Title: RAN3 – GTP-binding nuclear protein Ran-3 in Oryza sativa

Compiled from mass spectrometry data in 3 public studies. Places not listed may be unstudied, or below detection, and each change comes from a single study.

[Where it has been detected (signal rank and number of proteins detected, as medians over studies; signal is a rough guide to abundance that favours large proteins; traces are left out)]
- leaf | no. 760 of 4500 (2 studies, 590 to 930)
- seed | no. 1700 of 6000 (1 study)

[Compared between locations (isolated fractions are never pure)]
- seed vs leaf [Oryza sativa]: 6.4x higher (n=3)